PA14_52130, Chain-length determining protein, Pseudomonas aeruginosa

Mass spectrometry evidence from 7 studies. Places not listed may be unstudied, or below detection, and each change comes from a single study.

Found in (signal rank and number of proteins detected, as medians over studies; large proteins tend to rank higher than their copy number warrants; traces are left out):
- cultured cells	no. 1000 of 2700 (6 studies, 320 to 2800)

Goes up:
- nutrient-replete growth vs 48 h nitrogen starvation — Pseudomonas aeruginosa UCBPP-PA14 cells in MOPS minimal medium — 12x (n=4)
- 10 h vs 1 h of growth — Pseudomonas aeruginosa PA14 liquid cultures — 2.2x (n=4)

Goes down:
- 24 h carbon starvation (after nitrogen starvation) vs 48 h nitrogen starvation — Pseudomonas aeruginosa UCBPP-PA14 cells in MOPS minimal medium — 3x (n=4)